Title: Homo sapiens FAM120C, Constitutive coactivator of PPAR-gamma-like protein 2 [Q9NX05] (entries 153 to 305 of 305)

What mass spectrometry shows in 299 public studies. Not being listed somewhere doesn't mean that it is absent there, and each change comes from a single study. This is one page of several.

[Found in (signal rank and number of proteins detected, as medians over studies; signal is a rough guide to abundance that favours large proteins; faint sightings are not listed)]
- U1 cells (Homo sapiens with Human immunodeficiency virus 1): rank 4200 of 6400 (1 study)
- pancreatic tumor: rank 4800 of 8200 (2 studies, 4300 to 5200)
- CD34+ hematopoietic stem/progenitor cells: rank 4400 of 7000 (1 study)
- A375 cells: rank 4700 of 8100 (3 studies, 4300 to 6200)
- fibroblasts: rank 4500 of 7300 (3 studies, 4100 to 4700)
- CD4+ T cells: rank 4600 of 7700 (1 study)
- patient-derived tumoroids: rank 4300 of 6600 (1 study)
- mesenchymal stem cells: rank 4600 of 7500 (1 study)
- thoracic aorta: rank 4400 of 6800 (1 study)
- cultured adipocytes: rank 4100 of 6000 (1 study)
- HEK293 cells: rank 4800 of 8100 (7 studies, 2400 to 5600)
- iPSC-derived astrocytes (Homo sapiens with JC polyomavirus): rank 4700 of 7600 (1 study)
- OPM-2 cells: rank 4900 of 8100 (1 study)
- prostate cancer organoids: rank 4500 of 7100 (1 study)
- induced pluripotent stem cells: rank 4800 of 7800 (4 studies, 4700 to 5900)
- iPSC-derived endothelial cells: rank 4400 of 6700 (1 study)
- induced neurons: rank 5100 of 8700 (2 studies, 4900 to 5200)
- HEK293T cells: rank 5000 of 8500 (6 studies, 4000 to 6600)
- iPSC-derived neurons: rank 4900 of 8100 (3 studies, 4500 to 5700)
- kidney: rank 4400 of 6400 (1 study)
- iPSC-derived neural cells: rank 5000 of 8300 (1 study)
- HFFF-TERT fibroblasts (Homo sapiens with Human betaherpesvirus 5): rank 4900 of 7800 (1 study)
- HFFF-TERT fibroblasts (Homo sapiens with human cytomegalovirus): rank 4700 of 7300 (1 study)
- BT-20 cells: rank 5100 of 8100 (1 study)
- VCaP cells: rank 4700 of 7100 (1 study)
- MFM223 and MDA-MB-231 cells: rank 4700 of 6900 (1 study)
- SW620 cells: rank 5000 of 7900 (1 study)
- foreskin fibroblasts: rank 5400 of 9000 (1 study)
- Flp-In T-REx 293 cells: rank 5200 of 8300 (1 study)
- MD55A3 cells: rank 5000 of 7700 (1 study)
- aortic endothelial cells: rank 5300 of 8600 (1 study)
- KBM-7 cells: rank 5000 of 7500 (1 study)
- leukemic stem/progenitor cells: rank 5100 of 7800 (1 study)
- OCI-Ly1 cells: rank 5200 of 7900 (1 study)
- SW480 cells: rank 5400 of 8200 (2 studies, 5300 to 5400)
- LS180 cells: rank 6200 of 11000 (1 study)
- embryonic stem cells: rank 5700 of 9300 (2 studies, 5200 to 6200)
- NCI-H1975 cells: rank 5300 of 7900 (1 study)
- HEK293 Flp-In cells: rank 5500 of 8400 (1 study)
- HUVEC: rank 5600 of 8500 (3 studies, 3300 to 6400)
- endothelial colony forming cells: rank 5600 of 8300 (1 study)
- brain endothelial cells: rank 5800 of 8500 (1 study)
- lung endothelial cells: rank 5900 of 8500 (1 study)
- T-REx-293 cells: rank 6000 of 8900 (1 study)
- SK-MEL-28 cells: rank 6600 of 11000 (1 study)
- liver endothelial cells: rank 5900 of 8400 (1 study)
- HepG2 cells: rank 6100 of 9000 (2 studies, 5900 to 6300)
- lentoid bodies: rank 6000 of 8700 (1 study)
- iPSC-derived cardiomyocytes: rank 6900 of 11000 (1 study)
- embryoid bodies: rank 6300 of 9000 (1 study)
- kidney tubular epithelial cells: rank 6300 of 9200 (1 study)
- Huh7 cells: rank 7400 of 11000 (1 study)

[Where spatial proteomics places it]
- high-density nucleosol, including ribosome: HCC827 cells, MCF7 cells, NCI-H322 cells, U251 cells
- nucleus: NCI-H1568 cells, NCI-H1975 cells, NCI-H2009 cells, NCI-H727 cells

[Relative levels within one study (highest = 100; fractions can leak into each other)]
- thyroid cancer cells 100, central nervous system cancer cell lines 81, ovary cancer cell lines 47, prostate cancer cell lines 46, down to large intestine cancer cell lines 24
- HCC1187 cells 100, MCF7 cells 93, LCC2 cells 70, SK-BR-3 cells 67, down to HCC1937 cells 33
- Kasumi-10 cells 100, NALM-16 cells 96, ALL-PO cells 85, ALL-SIL cells 76, down to NALM-6 cells 26
- COR-L24 cells 100, TT cells 56, KYSE-270 cells 49, SU.86.86 cells 1
- SK-N-AS cells 100, Jurkat cells 46, CAL-33 cells 41, HEK293T cells 29
- RPE1 cells 100, HEK293T cells 41, U2OS cells 21, HCT116 cells 15
- GIN31 cells membranes 100, GIN8 cells membranes 70, GIN28 cells membranes 39, astrocytes membranes 19

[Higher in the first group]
- 22Rv1 prostate cancer cells vs benign RWPE-1 cells, both in MEM [human 22Rv1 prostate cancer cells vs human RWPE-1 benign prostate epithelial cells]: 2.1× (n=3)
- cortical organoids (IDMA medium) vs undifferentiated iPSCs [10-week cortical organoids differentiated from human induced pluripotent stem cells vs human induced pluripotent stem cells (UCLiOO017-A-1 line)]: quantified only in IDMA organoid (n=3)
- cortical organoids (BrainPhys medium) vs undifferentiated iPSCs [10-week cortical organoids differentiated from human induced pluripotent stem cells vs human induced pluripotent stem cells (UCLiOO017-A-1 line)]: quantified only in BrainPhys organoid (n=3)
- 30 days of differentiation vs undifferentiated stem cells [human neocortex-derived neuroepithelial stem cell cultures]: 2.3× (n=3)
- 60 days of differentiation vs undifferentiated stem cells [human neocortex-derived neuroepithelial stem cell cultures]: 2.6× (n=3)
- 90 days of differentiation vs undifferentiated stem cells [human neocortex-derived neuroepithelial stem cell cultures]: 3.4× (n=3)
- 120 days of differentiation vs undifferentiated stem cells [human neocortex-derived neuroepithelial stem cell cultures]: 2.7× (n=2)
- HSV-1 RF (3 h) vs mock [nuclear fraction of primary human foreskin fibroblasts]: 1.7× (n=3)
- FLAG-UPF3A overexpression vs wild type [human HEK293 cells]: quantified only in UPF3A overexpression (n=4)
- doxycycline-induced SPG7 E409Q vs uninduced (DMSO) [human HEK cells with inducible His-tagged SPG7]: 1.6× (n=5)
- Ngn2-induced neurons (18 days) vs hiPSCs [human hiPSC-derived Ngn2-induced neurons vs human hiPSCs]: 4.4× (n=2)
- day 1 vs day 0 of neuronal differentiation [H9 human embryonic stem cells differentiating into induced neurons by NGN2 induction]: 1.3× (n=2)
- day 2 vs day 0 of neuronal differentiation [H9 human embryonic stem cells differentiating into induced neurons by NGN2 induction]: 2× (n=2)
- day 4 vs day 0 of neuronal differentiation [H9 human embryonic stem cells differentiating into induced neurons by NGN2 induction]: 1.9× (n=2)
- day 6 vs day 0 of neuronal differentiation [H9 human embryonic stem cells differentiating into induced neurons by NGN2 induction]: 1.6× (n=2); this study has 3 more such comparisons
- day 7 of neuronal induction vs undifferentiated iPSCs [human iPSC-derived cells carrying doxycycline-inducible NGN2, cultured feeder-free]: 1.8× (n=3)
- day 14 of neuronal induction vs undifferentiated iPSCs [human iPSC-derived cells carrying doxycycline-inducible NGN2, cultured feeder-free]: 2× (n=3)
- passage 0 vs day 17 of differentiation [human induced pluripotent stem cells differentiated into keratinocytes in culture]: 1.9× (n=5)
- day 3 of neuronal differentiation vs undifferentiated iPSCs [human KOLF2.1J iPSCs differentiated into neurons in culture]: 2× (n=5)
- day 14 of neuronal differentiation vs undifferentiated iPSCs [human KOLF2.1J iPSCs differentiated into neurons in culture]: 1.8× (n=5)
- day 21 of neuronal differentiation vs undifferentiated iPSCs [human KOLF2.1J iPSCs differentiated into neurons in culture]: 1.5× (n=5)
- day 28 of neuronal differentiation vs undifferentiated iPSCs [human KOLF2.1J iPSCs differentiated into neurons in culture]: 1.6× (n=5)
- chronic BRAF-inhibitor resistant vs parental, both DMSO-treated [human K029A melanoma cells]: 2.5× (n=3)
- differentiation day 3 (72 h) vs proliferating myoblasts (day -1) [immortalized human KM155C25 skeletal muscle satellite cells]: 1.3× (n=3)
- differentiation day 4 (96 h) vs proliferating myoblasts (day -1) [immortalized human KM155C25 skeletal muscle satellite cells]: 1.4× (n=3)
- LNCaP prostate cancer cells vs benign RWPE-1 cells, both in MEM [human LNCaP prostate cancer cells vs human RWPE-1 benign prostate epithelial cells]: 4.2× (n=3)
- long-term estrogen-deprived (LTED) cells in their own estrogen-free medium vs parental cells in normal medium [human MCF7 breast cancer cells]: 1.8× (n=3)
- tamoxifen-resistant (TAMR) cells with 4-hydroxytamoxifen vs parental cells in normal medium [human MCF7 breast cancer cells]: 1.8× (n=3)
- long-term estrogen deprivation vs parental regular medium [human MCF7 breast cancer cells]: 2× (n=3)
- cisplatin-resistant vs cisplatin-sensitive [human MDA-MB-231 triple-negative breast cancer cells]: 2× (n=3)
- cisplatin-resistant vs cisplatin-sensitive [human MDA-MB-231 triple-negative breast cancer cells]: 2.1× (n=3)
- radioresistant vs parental (radiosensitive) [human MDA-MB-231 triple-negative breast cancer cells]: 4× (n=3)
- ONECUT2 induction with doxycycline vs uninduced [human NCI-H510 small cell lung cancer cells with doxycycline-inducible ONECUT2]: 1.7× (n=4)
- day 120 vs day 40 in hSYN1::dTomato+ neurons [hSYN1::dTomato-positive cells FACS-sorted from telencephalic organoids grown from human H9 dual reporter stem cells]: 1.6× (n=3)
- EZH2 inhibitor vs DMSO [human OCI-Ly8 diffuse large B cell lymphoma cells]: 2.1× (n=4)
- DOT1L inhibitor plus EZH2 inhibitor vs DMSO [human OCI-Ly8 diffuse large B cell lymphoma cells]: 3.5× (n=4)
- doxycycline-induced CDS2 knockout vs DMSO vehicle [human OMM2.5 uveal melanoma cells expressing Cas9 with a doxycycline-inducible CDS2 sgRNA]: 1.5× (n=3)
- PC3 prostate cancer cells vs benign RWPE-1 cells, both in MEM [human PC3 prostate cancer cells vs human RWPE-1 benign prostate epithelial cells]: 3.8× (n=3)
- day 3 vs day 0 of neuronal induction, 2D culture [human ReNcell neural stem cells differentiated into neurons]: 1.7× (n=2)
- day 8 vs day 0 of neuronal induction, 2D culture [human ReNcell neural stem cells differentiated into neurons]: 2.4× (n=2)
- day 18 vs day 0 of neuronal induction, 2D culture [human ReNcell neural stem cells differentiated into neurons]: 2.1× (n=2)
- day 8 vs day 0 of neuronal induction, 3D culture [human ReNcell neural stem cells differentiated into neurons]: 1.6× (n=2)
- day 18 vs day 0 of neuronal induction, 3D culture [human ReNcell neural stem cells differentiated into neurons]: 1.5× (n=2)
- retinoic acid then retinoic acid plus TPA in 10% FBS for 6 days vs undifferentiated [human SH-SY5Y neuroblastoma cells]: 1.6× (n=3)
- EZH2 inhibitor vs DMSO [human SU-DHL-6 diffuse large B cell lymphoma cells]: 1.7× (n=4)
- DOT1L inhibitor plus EZH2 inhibitor vs DMSO [human SU-DHL-6 diffuse large B cell lymphoma cells]: 1.9× (n=4)
- MZ1-resistant vs parental [human SUM159 breast cancer cells]: 1.8× (n=4)

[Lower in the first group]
- BRAF-inhibitor-resistant A375R vs parental A375, both DMSO-treated [BRAF-inhibitor-resistant human A375R melanoma cells selected with PLX4032 vs human A375 melanoma cells]: quantified only in A375 DMSO (n=4)
- STBD1 siRNA knockdown vs control siRNA [human clear cell renal cell carcinoma (ccRCC) cell line cells]: 2× (n=3)
- TIMMDC1 knockout vs wild type [human HEK293T cells]: 1.5× (n=3)
- ATP5PD knockout vs wild type [human HEK293T cells]: 1.7× (n=3)
- DMAG-17 (3 days) vs untreated [proliferative early-passage human IMR90 lung fibroblasts]: 2.1× (n=3)
- iPSC 201B7 vs parental dermal fibroblasts [human induced pluripotent stem cells 201B7 vs human dermal fibroblasts HDF1388 in culture]: 2.3× (n=3)
- apical-out suspension culture vs Matrigel culture, both in differentiation medium for 6 days [human jejunal enteroids derived from adult stem cells]: 2.5× (n=4)
- 10 nM R1881 vs ethanol vehicle [human LNCaP cells grown in charcoal-stripped serum medium]: 1.7× (n=3)
- palbociclib (7 days) vs DMSO, in serum-containing medium [human MDA-MB-231 breast cancer cells]: 1.5× (n=2)
- palbociclib (7 days) vs DMSO, serum-free medium for the last 24 h [human MDA-MB-231 breast cancer cells]: 1.3× (n=3)
- doxycycline-induced EWSR1-FLI1 knockdown vs untreated [human MHH-ES-1 Ewing sarcoma cells with doxycycline-inducible EWSR1-FLI1 shRNA]: 1.7× (n=3)
- JNJ-64619178 plus indisulam (96 h) vs DMSO [human PSN1 pancreatic cancer cells]: 2.1× (n=8)
- 48 h after enzymatic dissociation vs undissociated monolayer [human induced pluripotent stem cell-derived retinal pigment epithelium monolayers]: 1.3× (n=3)
- enlarged cells vs contact-inhibited cells, both in palbociclib for 6 days [human RPE1 cells arrested in G1 with palbociclib]: 1.5× (n=3)
- differentiation for 10 days vs undifferentiated, wild type [human SH-SY5Y neuroblastoma cells]: 1.7× (n=3)
- 500 nM decitabine vs untreated [human SKOV3-IP1 ovarian cancer cells]: 2.2× (n=3)
- TBXT-inhibiting DARPin D4 vs control DARPin E3_5, both with non-targeting sgRNA [human UM-Chor1 chordoma cells expressing Cas9]: 1.7× (n=3)

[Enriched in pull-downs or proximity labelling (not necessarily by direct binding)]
- HA-SARS-CoV ORF9b pull-down vs control pull-down [anti-HA pull-downs from human A549 cells expressing HA-tagged viral proteins]: 2.1× (n=4)
- LNA phosphorothioate SSO pull-down vs beads alone [streptavidin bead pull-downs from lysates of differentiated human KM571 muscle cells]: quantified only in LNA SSO (n=3)
- 2'MOE phosphorothioate SSO pull-down vs beads alone [streptavidin bead pull-downs from lysates of differentiated human KM571 muscle cells]: quantified only in 2'MOE SSO (n=3)
- tcDNA phosphorothioate SSO pull-down vs beads alone [streptavidin bead pull-downs from lysates of differentiated human KM571 muscle cells]: quantified only in tcDNA SSO (n=3)
- tcDNA TSB-C1 pull-down vs beads alone [streptavidin bead pull-downs from lysates of differentiated human KM571 muscle cells]: quantified only in tcDNA TSB-C1 (n=3)
- tcDNA TSB-T3 pull-down vs beads alone [streptavidin bead pull-downs from lysates of differentiated human KM571 muscle cells]: quantified only in tcDNA TSB-T3 (n=3)
- BirA-ADAR1 p150 EAA mutant vs BirA-GFP, both poly(I:C) treated [BioID proximity-labeling pull-downs from human Flp-In T-REx 293 cells]: quantified only in p150 EAA poly(I:C) (n=3)
- RNA1.2 sense probe vs antisense probe [lncRNA RAP-MS pull-downs from human foreskin fibroblasts lytically infected with HCMV Toledo]: quantified only in RNA1.2 sense (n=2)
- RNA4.9 sense probe vs antisense probe [lncRNA RAP-MS pull-downs from human foreskin fibroblasts lytically infected with HCMV Toledo]: quantified only in RNA4.9 sense (n=2)
- GFP-NRBP1 pull-down vs wild-type cells (no GFP), both treated with 0.5 M sorbitol for 30 min [anti-GFP pull-downs from human HEK293 cells]: 2.3× (n=5, technical repeats)
- organic solvent extraction followed by Ti4+-IMAC capture vs total cell lysate [human 293T cells]: quantified only in Ti4+-IMAC capture (n=3)
- AFG3L2 E408Q-His pull-down vs cells without His-tagged bait [anti-His pull-downs from human HEK293T Flp-In T-REx cells after DSP cross-linking and digitonin lysis]: 2.6× (n=4)
- PRICKLE3 miniTurboID vs miniTurboID alone [streptavidin pull-downs of biotinylated proteins from human HEK293 T-REx cells expressing miniTurboID-V5]: 4× (n=5)
- wild-type FUS-eGFP pull-down vs untargeted control pull-down [anti-GFP pull-downs from human iPSC-derived neurons]: quantified only in FUS WT (n=3)
- P525L FUS-eGFP pull-down vs untargeted control pull-down [anti-GFP pull-downs from human iPSC-derived neurons]: quantified only in FUS P525L (n=3)
- anti-HTT antibody pull-down vs anti-GFP antibody pull-down [anti-immunoprecipitates from human iPSC-derived striatal neurons]: 2.1× (n=12)
- 3D spheres enriched for cancer stem cells vs adherent 2D culture [primary high-grade serous ovarian cancer cells derived from patient ascites and cultured ex vivo]: 1.8× (n=10)
- miniTurbo-mCherry-p62 proximity labelling vs mCherry-p62 without miniTurbo [streptavidin pull-downs of biotinylated proteins from human RPE1 cells stably expressing mCherry-p62]: 2× (n=4)
- anti-SFPQ pull-down vs IgG pull-down, latent cells [pull-downs from human TREx-BCBL1-RTA B cell lymphoma cells latently infected with KSHV]: 9× (n=2)
- MX2-TurboID fusion vs TurboID released from MX2 (T2A control), no interferon [streptavidin pull-downs of biotinylated proteins from human U87-MG cells expressing doxycycline-induced MX2 constructs with TurboID]: 20× (n=4)
- MX2-TurboID fusion vs TurboID released from MX2 (T2A control), both infected with HSV-1 [streptavidin pull-downs of biotinylated proteins from human U87-MG cells expressing doxycycline-induced MX2 constructs with TurboID]: 29× (n=4)

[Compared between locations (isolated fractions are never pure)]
- HUVECs vs iPSCs [Homo sapiens]: 2.4× higher (n=3)
- KURAMOCHI vs CAOV3 cells [Homo sapiens]: 2.5× lower (n=6)
- islets vs exocrine tissue, non-pregnant [Homo sapiens]: 1.8× higher (n=6)

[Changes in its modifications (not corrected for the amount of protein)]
- K12 acetylation (Q9NX05): HDAC3 knockout with catalytically inactive HDAC3 vs wild type [human HAP1 cells]: 1.6× lower (n=3)
- S1014 phosphorylation (Q9NX05): vvDD-IL2 vaccinia virus infection vs mock [human PANC-1 pancreatic carcinoma cells]: 2.1× higher (n=4)
- S979 phosphorylation (Q9NX05): 10% serum (10 min) vs untreated [human HaCaT cells]: 34× higher (n=4)
- S979 phosphorylation (Q9NX05): 10% serum (10 min) vs untreated [human MIA PaCa-2 cells]: 8.1× higher (n=4)